## Plasma acylcarnitines of mice carrying WM3000 human melanoma xenografts on a control diet

Mice carrying subcutaneous tumours grown from WM3000, an NRAS-mutant human melanoma cell line, were kept on a standard control diet. Blood was taken by cardiac puncture into heparin tubes, and the plasma was analysed with a targeted acylcarnitine assay. Acylcarnitines are fatty acids and other acyl groups esterified to carnitine, the form in which they are carried into mitochondria for oxidation.

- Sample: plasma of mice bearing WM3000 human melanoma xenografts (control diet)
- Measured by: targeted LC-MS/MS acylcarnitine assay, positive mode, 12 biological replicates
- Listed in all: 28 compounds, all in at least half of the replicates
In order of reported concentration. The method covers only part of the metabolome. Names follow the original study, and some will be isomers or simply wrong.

| rank | metabolite | seen in |
| --- | --- | --- |
| 1 | Carnitine | 12/12 |
| 2 | CAR 2:0 | 12/12 |
| 3 | CAR 18:1 | 12/12 |
| 4 | CAR 16:0 | 12/12 |
| 5 | CAR 4:0 | 12/12 |
| 6 | CAR 3:0 | 12/12 |
| 7 | CAR 18:0 | 12/12 |
| 8 | Isobutyrylcarnitine | 12/12 |
| 9 | CAR 14:0 | 12/12 |
| 10 | CAR 4:0;OH | 12/12 |
| 11 | CAR 18:2 | 12/12 |
| 12 | CAR 20:4 | 12/12 |
| 13 | Isovalerylcarnitine | 12/12 |
| 14 | CAR DC5:0;3Me | 12/12 |
| 15 | CAR 6:0 | 12/12 |
| 16 | CAR 12:0 | 12/12 |
| 17 | CAR 4:0;DC | 12/12 |
| 18 | CAR 18:0;OH | 12/12 |
| 19 | CAR DC5:0 | 12/12 |
| 20 | CAR 10:0 | 12/12 |
| 21 | CAR 8:0 | 12/12 |
| 22 | CAR DC3:0 | 12/12 |
| 23 | CAR 16:0;OH | 12/12 |
| 24 | CAR 5:1 | 12/12 |
| 25 | CAR 16:1;OH | 12/12 |
| 26 | CAR 5:0 | 12/12 |
| 27 | CAR 12:0;OH | 12/12 |
| 28 | CAR 6:0;OH | 6/12 |

Free carnitine and acetylcarnitine (CAR 2:0) together make up most of the measured pool. Among the remaining species, long-chain oleoyl- (CAR 18:1) and palmitoylcarnitine (CAR 16:0) rank highest, followed by short-chain butyryl- and propionylcarnitine.